Oryza sativa Os02g0179100, 5'-deoxynucleotidase [Q6ETL6]

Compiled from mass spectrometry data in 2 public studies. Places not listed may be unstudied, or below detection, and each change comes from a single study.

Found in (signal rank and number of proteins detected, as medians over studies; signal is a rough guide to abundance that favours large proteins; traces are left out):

- seedling | rank 1900 of 4200 (1 study)
- shoot | rank 2500 of 4300 (1 study)
- shoot (Oryza sativa with Rhizoctonia solani) | rank 2900 of 4300 (1 study)